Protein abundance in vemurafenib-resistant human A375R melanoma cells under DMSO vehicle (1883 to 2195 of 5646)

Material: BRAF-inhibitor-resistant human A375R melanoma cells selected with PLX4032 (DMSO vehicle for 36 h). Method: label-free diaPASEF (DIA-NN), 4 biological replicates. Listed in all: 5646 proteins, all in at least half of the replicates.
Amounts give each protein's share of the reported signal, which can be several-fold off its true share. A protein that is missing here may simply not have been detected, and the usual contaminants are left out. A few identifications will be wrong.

AKAP8 (A-kinase anchor protein 8) [O43823]: 90 ppm; TIGAR (Fructose-2,6-bisphosphatase TIGAR) [Q9NQ88]: 90 ppm; SRPK1 (SRSF protein kinase 1) [Q96SB4]: 90 ppm; GNL3L (Guanine nucleotide-binding protein-like 3-like protein) [Q9NVN8]: 90 ppm; CNN2 (Calponin-2) [Q99439]: 90 ppm; MOB1B/MOB1A (MOB kinase activator 1B) [Q7L9L4]: 90 ppm; GNAI3 (Guanine nucleotide-binding protein G(i) subunit alpha-3) [P08754]: 90 ppm; HARS2 (Histidine--tRNA ligase, mitochondrial) [P49590]: 89 ppm; CHLSN (Protein cholesin) [Q9BRJ6]: 89 ppm; MRPL54 (Large ribosomal subunit protein mL54) [Q6P161]: 89 ppm; CDK5 (Cyclin-dependent kinase 5) [Q00535]: 89 ppm; FNDC3B (Fibronectin type III domain-containing protein 3B) [Q53EP0]: 89 ppm; UTP18 (U3 small nucleolar RNA-associated protein 18 homolog) [Q9Y5J1]: 89 ppm; ARL2 (ADP-ribosylation factor-like protein 2) [P36404]: 89 ppm; MTMR9 (Myotubularin-related protein 9) [Q96QG7]: 89 ppm; NCBP2 (Nuclear cap-binding protein subunit 2) [P52298]: 89 ppm; GPAA1 (GPI-anchor transamidase component GPAA1) [O43292]: 89 ppm; BCL7C (B-cell CLL/lymphoma 7 protein family member C) [Q8WUZ0]: 89 ppm; DAG1 (Dystroglycan 1) [Q14118]: 89 ppm; EMC2 (ER membrane protein complex subunit 2) [Q15006]: 89 ppm; SAMHD1 (Deoxynucleoside triphosphate triphosphohydrolase SAMHD1) [Q9Y3Z3]: 88 ppm; METTL13 (eEF1A lysine and N-terminal methyltransferase) [Q8N6R0]: 88 ppm; EIF2D (Eukaryotic translation initiation factor 2D) [P41214]: 88 ppm; MRPS23 (Small ribosomal subunit protein mS23) [Q9Y3D9]: 88 ppm; G3BP2 (Ras GTPase-activating protein-binding protein 2) [Q9UN86]: 88 ppm; PPP1R8 (Nuclear inhibitor of protein phosphatase 1) [Q12972]: 88 ppm.
RAE1 (mRNA export factor RAE1) [P78406]: 88 ppm; HIKESHI (Protein Hikeshi) [Q53FT3]: 88 ppm; PRRC2C (Protein PRRC2C) [Q9Y520]: 88 ppm; POLR3C (DNA-directed RNA polymerase III subunit RPC3) [Q9BUI4]: 88 ppm; SYNRG (Synergin gamma) [Q9UMZ2]: 88 ppm; EEA1 (Early endosome antigen 1) [Q15075]: 88 ppm; ILVBL (2-hydroxyacyl-CoA lyase 2) [A1L0T0]: 88 ppm; KIF22 (Kinesin-like protein KIF22) [Q14807]: 88 ppm; SDHB (Succinate dehydrogenase [ubiquinone] iron-sulfur subunit, mitochondrial) [P21912]: 88 ppm; THBS1 (Thrombospondin-1) [P07996]: 88 ppm; COA3 (Cytochrome c oxidase assembly factor 3 homolog, mitochondrial) [Q9Y2R0]: 88 ppm; REXO2 (Oligoribonuclease, mitochondrial) [Q9Y3B8]: 88 ppm; SDE2 (Splicing regulator SDE2) [Q6IQ49]: 88 ppm; PGP (Glycerol-3-phosphate phosphatase) [A6NDG6]: 88 ppm; ZMPSTE24 (CAAX prenyl protease 1 homolog) [O75844]: 87 ppm; BMS1 (Ribosome biogenesis protein BMS1 homolog) [Q14692]: 87 ppm; AFG3L2 (Mitochondrial inner membrane m-AAA protease component AFG3L2) [Q9Y4W6]: 87 ppm; SLC25A22 (Mitochondrial glutamate carrier 1) [Q9H936]: 87 ppm; UBQLN1 (Ubiquilin-1) [Q9UMX0]: 87 ppm; MRPL15 (Large ribosomal subunit protein uL15m) [Q9P015]: 87 ppm; AAAS (Aladin) [Q9NRG9]: 87 ppm; CD55 (Complement decay-accelerating factor) [P08174]: 87 ppm; TSG101 (Tumor susceptibility gene 101 protein) [Q99816]: 87 ppm; ATPAF1 (ATP synthase mitochondrial F1 complex assembly factor 1) [Q5TC12]: 87 ppm; PIGK (GPI-anchor transamidase) [Q92643]: 87 ppm; COPS5 (COP9 signalosome complex subunit 5) [Q92905]: 87 ppm.
DNAJB6 (DnaJ homolog subfamily B member 6) [O75190]: 87 ppm; CCDC50 (Coiled-coil domain-containing protein 50) [Q8IVM0]: 87 ppm; BABAM2 (BRISC and BRCA1-A complex member 2) [Q9NXR7]: 87 ppm; PSMF1 (Proteasome inhibitor PI31 subunit) [Q92530]: 87 ppm; HMCES (Abasic site processing protein HMCES) [Q96FZ2]: 87 ppm; NDRG1 (Protein NDRG1) [Q92597]: 87 ppm; PEPD (Xaa-Pro dipeptidase) [P12955]: 87 ppm; CRKL (Crk-like protein) [P46109]: 87 ppm; TOP2B (DNA topoisomerase 2-beta) [Q02880]: 86 ppm; MCCC2 (Methylcrotonoyl-CoA carboxylase beta chain, mitochondrial) [Q9HCC0]: 86 ppm; IDI1 (Isopentenyl-diphosphate Delta-isomerase 1) [Q13907]: 86 ppm; HSPA14 (Heat shock 70 kDa protein 14) [Q0VDF9]: 86 ppm; NIF3L1 (NIF3-like protein 1) [Q9GZT8]: 86 ppm; PLPBP (Pyridoxal phosphate homeostasis protein) [O94903]: 86 ppm; SYDE1 (Rho GTPase-activating protein SYDE1) [Q6ZW31]: 86 ppm; EXOSC7 (Exosome complex component RRP42) [Q15024]: 86 ppm; RBM26 (RNA-binding protein 26) [Q5T8P6]: 86 ppm; POLDIP3 (Polymerase delta-interacting protein 3) [Q9BY77]: 86 ppm; RRP9 (U3 small nucleolar RNA-interacting protein 2) [O43818]: 86 ppm; CLPTM1L (Lipid scramblase CLPTM1L) [G5E9Z2]: 86 ppm; USO1 (General vesicular transport factor p115) [O60763]: 86 ppm; CUL1 (Cullin-1) [Q13616]: 86 ppm; DCUN1D5 (DCN1-like protein 5) [Q9BTE7]: 86 ppm; SCD (Stearoyl-CoA desaturase) [O00767]: 86 ppm; DTD1 (D-aminoacyl-tRNA deacylase 1) [Q8TEA8]: 86 ppm; ITGA5 (Integrin alpha-5) [P08648]: 86 ppm.
NEDD4L (E3 ubiquitin-protein ligase NEDD4-like) [Q96PU5]: 86 ppm; DDX54 (ATP-dependent RNA helicase DDX54) [Q8TDD1]: 86 ppm; IFT25 (Intraflagellar transport protein 25 homolog) [Q9Y547]: 85 ppm; UHRF1 (E3 ubiquitin-protein ligase UHRF1) [Q96T88]: 85 ppm; RPAP3 (RNA polymerase II-associated protein 3) [Q9H6T3]: 85 ppm; TFAP2C (Transcription factor AP-2 gamma) [Q92754]: 85 ppm; DNAJC9 (DnaJ homolog subfamily C member 9) [Q8WXX5]: 85 ppm; PRIM2 (DNA primase large subunit) [P49643]: 85 ppm; CRK (Adapter molecule crk) [P46108]: 85 ppm; SEC23IP (SEC23-interacting protein) [Q9Y6Y8]: 85 ppm; UBR4 (E3 ubiquitin-protein ligase UBR4) [Q5T4S7]: 85 ppm; IRS2 (Insulin receptor substrate 2) [Q9Y4H2]: 85 ppm; CTSC (Dipeptidyl peptidase 1) [P53634]: 84 ppm; MT-ATP8 (ATP synthase F(0) complex subunit 8) [P03928]: 84 ppm; RUFY1 (RUN and FYVE domain-containing protein 1) [Q96T51]: 84 ppm; GNAQ (Guanine nucleotide-binding protein G(q) subunit alpha) [P50148]: 84 ppm; WDR74 (WD repeat-containing protein 74) [Q6RFH5]: 84 ppm; MRPS26 (Small ribosomal subunit protein mS26) [Q9BYN8]: 84 ppm; HELLS (Lymphoid-specific helicase) [Q9NRZ9]: 84 ppm; ZCCHC8 (Zinc finger CCHC domain-containing protein 8) [Q6NZY4]: 84 ppm; NMD3 (60S ribosomal export protein NMD3) [Q96D46]: 84 ppm; SNIP1 (Smad nuclear-interacting protein 1) [Q8TAD8]: 84 ppm; RMDN1 (Regulator of microtubule dynamics protein 1) [Q96DB5]: 83 ppm; TCF12 (Transcription factor 12) [Q99081]: 83 ppm; BAZ1A (Bromodomain adjacent to zinc finger domain protein 1A) [Q9NRL2]: 83 ppm; USP10 (Ubiquitin carboxyl-terminal hydrolase 10) [Q14694]: 83 ppm.
GATAD2B (Transcriptional repressor p66-beta) [Q8WXI9]: 83 ppm; POLR2C (DNA-directed RNA polymerase II subunit RPB3) [P19387]: 83 ppm; NOP14 (Nucleolar protein 14) [P78316]: 83 ppm; FLOT2 (Flotillin-2) [Q14254]: 83 ppm; PTPN11 (Tyrosine-protein phosphatase non-receptor type 11) [Q06124]: 83 ppm; FBXO22 (F-box only protein 22) [Q8NEZ5]: 83 ppm; CPSF3 (Cleavage and polyadenylation specificity factor subunit 3) [Q9UKF6]: 83 ppm; GATD3 (Glutamine amidotransferase-like class 1 domain-containing protein 3, mitochondrial) [P0DPI2]: 83 ppm; SLC7A1 (High affinity cationic amino acid transporter 1) [P30825]: 83 ppm; ALCAM (CD166 antigen) [Q13740]: 83 ppm; TMEM165 (Putative divalent cation/proton antiporter TMEM165) [Q9HC07]: 83 ppm; EIF2B3 (Translation initiation factor eIF2B subunit gamma) [Q9NR50]: 83 ppm; NOL11 (Nucleolar protein 11) [Q9H8H0]: 83 ppm; UBE2Z (Ubiquitin-conjugating enzyme E2 Z) [Q9H832]: 83 ppm; MRPL23 (Large ribosomal subunit protein uL23m) [Q16540]: 83 ppm; SEC23A (Protein transport protein Sec23A) [Q15436]: 82 ppm; INPP5F (Phosphatidylinositide phosphatase SAC2) [Q9Y2H2]: 82 ppm; UBXN7 (UBX domain-containing protein 7) [O94888]: 82 ppm; LRRFIP2 (Leucine-rich repeat flightless-interacting protein 2) [Q9Y608]: 82 ppm; YME1L1 (ATP-dependent zinc metalloprotease YME1L1) [Q96TA2]: 82 ppm; UGDH (UDP-glucose 6-dehydrogenase) [O60701]: 82 ppm; IK (Protein Red) [Q13123]: 82 ppm; YARS2 (Tyrosine--tRNA ligase, mitochondrial) [Q9Y2Z4]: 82 ppm; IRF2BPL (Probable E3 ubiquitin-protein ligase IRF2BPL) [Q9H1B7]: 82 ppm; CD2AP (CD2-associated protein) [Q9Y5K6]: 82 ppm; MRPL44 (Large ribosomal subunit protein mL44) [Q9H9J2]: 82 ppm.
UROD (Uroporphyrinogen decarboxylase) [P06132]: 82 ppm; CRIP2 (Cysteine-rich protein 2) [P52943]: 82 ppm; YES1 (Tyrosine-protein kinase Yes) [P07947]: 81 ppm; NUDCD3 (NudC domain-containing protein 3) [Q8IVD9]: 81 ppm; KLC2 (Kinesin light chain 2) [Q9H0B6]: 81 ppm; RANBP3 (Ran-binding protein 3) [Q9H6Z4]: 81 ppm; MRPL50 (Large ribosomal subunit protein mL50) [Q8N5N7]: 81 ppm; AP3D1 (AP-3 complex subunit delta-1) [O14617]: 81 ppm; PRP4K (Serine/threonine-protein kinase PRP4 homolog) [Q13523]: 81 ppm; PPP2R5E (Serine/threonine-protein phosphatase 2A 56 kDa regulatory subunit epsilon isoform) [Q16537]: 81 ppm; DDX23 (Probable ATP-dependent RNA helicase DDX23) [Q9BUQ8]: 81 ppm; SACM1L (Phosphatidylinositol-3-phosphatase SAC1) [A0A9L9PXB9]: 81 ppm; ARID2 (AT-rich interactive domain-containing protein 2) [Q68CP9]: 81 ppm; XAB2 (Pre-mRNA-splicing factor SYF1) [Q9HCS7]: 81 ppm; CFAP20 (Cilia- and flagella-associated protein 20) [Q9Y6A4]: 81 ppm; ANXA4 (Annexin A4) [P09525]: 81 ppm; SART3 (Squamous cell carcinoma antigen recognized by T-cells 3) [A0A499FI31]: 81 ppm; GLG1 (Golgi apparatus protein 1) [Q92896]: 81 ppm; RRAS2 (Ras-related protein R-Ras2) [P62070]: 81 ppm; ATAD1 (Outer mitochondrial transmembrane helix translocase) [Q8NBU5]: 81 ppm; CARM1 (Histone-arginine methyltransferase CARM1) [Q86X55]: 81 ppm; RPRD2 (Regulation of nuclear pre-mRNA domain-containing protein 2) [Q5VT52]: 80 ppm; ADD3 (Gamma-adducin) [Q9UEY8]: 80 ppm; TIMM8A (Mitochondrial import inner membrane translocase subunit Tim8 A) [O60220]: 80 ppm; MGME1 (Mitochondrial genome maintenance exonuclease 1) [Q9BQP7]: 80 ppm; FOSL1 (Fos-related antigen 1) [P15407]: 80 ppm.
PPAN (Suppressor of SWI4 1 homolog) [Q9NQ55]: 80 ppm; NT5E (5'-nucleotidase) [P21589]: 80 ppm; SCRIB (Protein scribble homolog) [Q14160]: 80 ppm; PMVK (Phosphomevalonate kinase) [Q15126]: 80 ppm; CROCC (Rootletin) [Q5TZA2]: 80 ppm; PIH1D1 (PIH1 domain-containing protein 1) [Q9NWS0]: 80 ppm; SRC (Proto-oncogene tyrosine-protein kinase Src) [P12931]: 80 ppm; DNAJC11 (DnaJ homolog subfamily C member 11) [Q9NVH1]: 80 ppm; MRGBP (MRG/MORF4L-binding protein) [Q9NV56]: 80 ppm; PCID2 (PCI domain-containing protein 2) [Q5JVF3]: 80 ppm; PPP1R12A (Protein phosphatase 1 regulatory subunit 12A) [O14974]: 80 ppm; CHAMP1 (Chromosome alignment-maintaining phosphoprotein 1) [Q96JM3]: 80 ppm; WNK4 (Serine/threonine-protein kinase WNK4) [Q96J92]: 80 ppm; THOC2 (THO complex subunit 2) [Q8NI27]: 80 ppm; GOLM1 (Golgi membrane protein 1) [Q8NBJ4]: 80 ppm; PSPH (Phosphoserine phosphatase) [P78330]: 80 ppm; DERA (Deoxyribose-phosphate aldolase) [Q9Y315]: 80 ppm; SEPTIN8 (Septin-8) [Q92599]: 80 ppm; GMPPB (Mannose-1-phosphate guanylyltransferase catalytic subunit beta) [Q9Y5P6]: 80 ppm; RNF40 (E3 ubiquitin-protein ligase BRE1B) [O75150]: 80 ppm; RRAGA (Ras-related GTP-binding protein A) [Q7L523]: 80 ppm; ADNP (Activity-dependent neuroprotector homeobox protein) [Q9H2P0]: 80 ppm; SLC25A1 (Tricarboxylate transport protein, mitochondrial) [P53007]: 79 ppm; CLPX (ATP-dependent clpX-like chaperone, mitochondrial) [O76031]: 79 ppm; SPCS3 (Signal peptidase complex subunit 3) [P61009]: 79 ppm; IMPDH1 (Inosine-5'-monophosphate dehydrogenase 1) [P20839]: 79 ppm.
UBXN6 (UBX domain-containing protein 6) [Q9BZV1]: 79 ppm; TJP2 (Tight junction protein 2) [Q9UDY2]: 79 ppm; NUP35 (Nucleoporin NUP35) [Q8NFH5]: 79 ppm; TIMM10 (Mitochondrial import inner membrane translocase subunit Tim10) [P62072]: 79 ppm; KRI1 (Protein KRI1 homolog) [Q8N9T8]: 79 ppm; ITPR3 (Inositol 1,4,5-trisphosphate-gated calcium channel ITPR3) [Q14573]: 79 ppm; MRPL1 (Large ribosomal subunit protein uL1m) [Q9BYD6]: 79 ppm; ACSL4 (Long-chain-fatty-acid--CoA ligase 4) [O60488]: 79 ppm; NHLRC2 (NHL repeat-containing protein 2) [Q8NBF2]: 79 ppm; QSOX2 (Sulfhydryl oxidase 2) [Q6ZRP7]: 79 ppm; MEAK7 (MTOR-associated protein MEAK7) [Q6P9B6]: 79 ppm; NDUFA6 (NADH dehydrogenase [ubiquinone] 1 alpha subcomplex subunit 6) [P56556]: 79 ppm; RELA (Transcription factor p65) [Q04206]: 79 ppm; FAM136A (Protein FAM136A) [Q96C01]: 79 ppm; NCBP3 (Nuclear cap-binding protein subunit 3) [Q53F19]: 79 ppm; EED (Polycomb protein EED) [O75530]: 79 ppm; YKT6 (Synaptobrevin homolog YKT6) [O15498]: 79 ppm; NCSTN (Nicastrin) [A0A8V8TNV7]: 79 ppm; NDUFA10 (NADH dehydrogenase [ubiquinone] 1 alpha subcomplex subunit 10, mitochondrial) [O95299]: 79 ppm; NELFCD (Negative elongation factor C/D) [Q8IXH7]: 78 ppm; SEPHS1 (Selenide, water dikinase 1) [P49903]: 78 ppm; MRPL4 (Large ribosomal subunit protein uL4m) [Q9BYD3]: 78 ppm; PRMT3 (Protein arginine N-methyltransferase 3) [O60678]: 78 ppm; PRKCD (Protein kinase C delta type) [Q05655]: 78 ppm; ARMC6 (Armadillo repeat-containing protein 6) [Q6NXE6]: 78 ppm; NLE1 (Notchless protein homolog 1) [Q9NVX2]: 78 ppm.
MCMBP (Mini-chromosome maintenance complex-binding protein) [Q9BTE3]: 78 ppm; WDR44 (WD repeat-containing protein 44) [Q5JSH3]: 78 ppm; APPL2 (DCC-interacting protein 13-beta) [Q8NEU8]: 78 ppm; CHMP6 (Charged multivesicular body protein 6) [Q96FZ7]: 78 ppm; ELOA (Elongin-A) [Q14241]: 78 ppm; SLK (STE20-like serine/threonine-protein kinase) [Q9H2G2]: 78 ppm; PDS5B (Sister chromatid cohesion protein PDS5 homolog B) [Q9NTI5]: 78 ppm; TUT7 (Terminal uridylyltransferase 7) [Q5VYS8]: 78 ppm; PUS1 (Pseudouridylate synthase 1 homolog) [Q9Y606]: 78 ppm; SDC4 (Syndecan-4) [P31431]: 78 ppm; FBXL6 (F-box/LRR-repeat protein 6) [Q8N531]: 77 ppm; ABCF3 (ATP-binding cassette sub-family F member 3) [Q9NUQ8]: 77 ppm; PDHX (Pyruvate dehydrogenase protein X component, mitochondrial) [O00330]: 77 ppm; MRPL21 (Large ribosomal subunit protein bL21m) [Q7Z2W9]: 77 ppm; ARPC5L (Actin-related protein 2/3 complex subunit 5-like protein) [Q9BPX5]: 77 ppm; MRPL10 (Large ribosomal subunit protein uL10m) [Q7Z7H8]: 77 ppm; IWS1 (Protein IWS1 homolog) [Q96ST2]: 77 ppm; SMARCD1 (SWI/SNF-related matrix-associated actin-dependent regulator of chromatin subfamily D member 1) [Q96GM5]: 77 ppm; OSBPL10 (Oxysterol-binding protein-related protein 10) [Q9BXB5]: 77 ppm; NOC4L (Nucleolar complex protein 4 homolog) [Q9BVI4]: 77 ppm; UBE2T (Ubiquitin-conjugating enzyme E2 T) [Q9NPD8]: 77 ppm; FTO (Alpha-ketoglutarate-dependent dioxygenase FTO) [Q9C0B1]: 77 ppm; QTRT1 (Queuine tRNA-ribosyltransferase catalytic subunit 1) [Q9BXR0]: 77 ppm; PRKAA1 (5'-AMP-activated protein kinase catalytic subunit alpha-1) [Q13131]: 77 ppm; FIS1 (Mitochondrial fission 1 protein) [Q9Y3D6]: 77 ppm; MARS2 (Methionine--tRNA ligase, mitochondrial) [Q96GW9]: 77 ppm.
C11orf68 (UPF0696 protein C11orf68) [Q9H3H3]: 77 ppm; SLC38A1 (Sodium-coupled neutral amino acid symporter 1) [Q9H2H9]: 77 ppm; PITPNA (Phosphatidylinositol transfer protein alpha isoform) [Q00169]: 77 ppm; NENF (Neudesin) [Q9UMX5]: 76 ppm; TXNDC9 (Thioredoxin domain-containing protein 9) [O14530]: 76 ppm; GSK3B (Glycogen synthase kinase-3 beta) [P49841]: 76 ppm; TBRG4 (FAST kinase domain-containing protein 4) [Q969Z0]: 76 ppm; PTPN12 (Tyrosine-protein phosphatase non-receptor type 12) [Q05209]: 76 ppm; A0ABB0MV19 (Small ribosomal subunit protein bS6m): 76 ppm; B3GAT3 (Galactosylgalactosylxylosylprotein 3-beta-glucuronosyltransferase 3) [O94766]: 76 ppm; KRT8 (Keratin, type II cytoskeletal 8) [P05787]: 76 ppm; CWF19L1 (CWF19-like protein 1) [Q69YN2]: 76 ppm; ATP6V1H (V-type proton ATPase subunit H) [Q9UI12]: 76 ppm; GTF3C1 (General transcription factor 3C polypeptide 1) [Q12789]: 76 ppm; ALDH2 (Aldehyde dehydrogenase, mitochondrial) [P05091]: 76 ppm; CLPTM1 (Putative lipid scramblase CLPTM1) [O96005]: 76 ppm; SKIC8 (Superkiller complex protein 8) [Q9GZS3]: 76 ppm; PDCL3 (Phosducin-like protein 3) [Q9H2J4]: 76 ppm; LRPAP1 (Alpha-2-macroglobulin receptor-associated protein) [P30533]: 76 ppm; IFT74 (Intraflagellar transport protein 74 homolog) [Q96LB3]: 76 ppm; CD70 (CD70 antigen) [P32970]: 76 ppm; FMNL3 (Formin-like protein 3) [Q8IVF7]: 76 ppm; EXOSC3 (Exosome complex component RRP40) [Q9NQT5]: 76 ppm; METAP1 (Methionine aminopeptidase 1) [P53582]: 76 ppm; NUCB2 (Nucleobindin-2) [P80303]: 76 ppm; RTCA (RNA 3'-terminal phosphate cyclase) [O00442]: 76 ppm.
SNW1 (SNW domain-containing protein 1) [Q13573]: 76 ppm; CSTF1 (Cleavage stimulation factor subunit 1) [Q05048]: 76 ppm; USP22 (Ubiquitin carboxyl-terminal hydrolase 22) [Q9UPT9]: 76 ppm; H1-4 (Histone H1.4) [P10412]: 75 ppm; ELMO1 (Engulfment and cell motility protein 1) [Q92556]: 75 ppm; NCEH1 (Neutral cholesterol ester hydrolase 1) [Q6PIU2]: 75 ppm; PFKL (ATP-dependent 6-phosphofructokinase, liver type) [P17858]: 75 ppm; NUFIP2 (FMR1-interacting protein NUFIP2) [Q7Z417]: 75 ppm; SCARB1 (Scavenger receptor class B member 1) [Q8WTV0]: 75 ppm; GPKOW (G-patch domain and KOW motifs-containing protein) [Q92917]: 75 ppm; GSDMD (Gasdermin-D) [P57764]: 75 ppm; RBMS2 (RNA-binding motif, single-stranded-interacting protein 2) [Q15434]: 75 ppm; ACAT2 (Acetyl-CoA acetyltransferase, cytosolic) [Q9BWD1]: 75 ppm; RAD21 (Double-strand-break repair protein rad21 homolog) [O60216]: 75 ppm; SLBP (Histone RNA hairpin-binding protein) [Q14493]: 75 ppm; NFATC2IP (NFATC2-interacting protein) [Q8NCF5]: 74 ppm; SEC63 (Translocation protein SEC63 homolog) [Q9UGP8]: 74 ppm; GOLPH3 (Golgi phosphoprotein 3) [Q9H4A6]: 74 ppm; CREB1 (Cyclic AMP-responsive element-binding protein 1) [P16220]: 74 ppm; GID8 (Glucose-induced degradation protein 8 homolog) [Q9NWU2]: 74 ppm; CEP170 (Centrosomal protein of 170 kDa) [Q5SW79]: 74 ppm; MRE11 (Double-strand break repair protein MRE11) [P49959]: 74 ppm; OGT (UDP-N-acetylglucosamine--peptide N-acetylglucosaminyltransferase 110 kDa subunit) [O15294]: 74 ppm; METTL3 (N(6)-adenosine-methyltransferase catalytic subunit METTL3) [Q86U44]: 74 ppm; OTUD6B (Deubiquitinase OTUD6B) [Q8N6M0]: 74 ppm; PWP1 (Periodic tryptophan protein 1 homolog) [Q13610]: 74 ppm.
PDLIM5 (PDZ and LIM domain protein 5) [Q96HC4]: 74 ppm; LEMD3 (Inner nuclear membrane protein Man1) [Q9Y2U8]: 74 ppm; UBQLN2 (Ubiquilin-2) [Q9UHD9]: 74 ppm; APOO (MICOS complex subunit MIC26) [Q9BUR5]: 74 ppm; NCDN (Neurochondrin) [Q9UBB6]: 74 ppm; PIP4K2C (Phosphatidylinositol 5-phosphate 4-kinase type-2 gamma) [Q8TBX8]: 74 ppm; CD276 (CD276 antigen) [Q5ZPR3]: 74 ppm; VAMP7 (Vesicle-associated membrane protein 7) [P51809]: 74 ppm; CBX5 (Chromobox protein homolog 5) [P45973]: 74 ppm; ATG9A (Autophagy-related protein 9A) [Q7Z3C6]: 74 ppm; CHMP2A (Charged multivesicular body protein 2a) [O43633]: 74 ppm; MRPL38 (Large ribosomal subunit protein mL38) [Q96DV4]: 74 ppm; PAPSS1 (Bifunctional 3'-phosphoadenosine 5'-phosphosulfate synthase 1) [O43252]: 73 ppm; PPT2 (Lysosomal thioesterase PPT2) [Q9UMR5]: 73 ppm; GADD45GIP1 (Large ribosomal subunit protein mL64) [Q8TAE8]: 73 ppm; NDUFV3 (NADH dehydrogenase [ubiquinone] flavoprotein 3, mitochondrial) [P56181]: 73 ppm; AXL (Tyrosine-protein kinase receptor UFO) [P30530]: 73 ppm; CLPB (Mitochondrial disaggregase) [Q9H078]: 73 ppm; NUP37 (Nucleoporin Nup37) [Q8NFH4]: 73 ppm; HS1BP3 (HCLS1-binding protein 3) [Q53T59]: 73 ppm; FBXL18 (F-box/LRR-repeat protein 18) [Q96ME1]: 73 ppm; ARFIP1 (Arfaptin-1) [P53367]: 73 ppm; ADSL (Adenylosuccinate lyase) [P30566]: 73 ppm; PCYOX1 (Prenylcysteine oxidase 1) [Q9UHG3]: 73 ppm; WAPL (Wings apart-like protein homolog) [Q7Z5K2]: 73 ppm; EGFR (Epidermal growth factor receptor) [P00533]: 73 ppm.
CC2D1A (Coiled-coil and C2 domain-containing protein 1A) [Q6P1N0]: 73 ppm.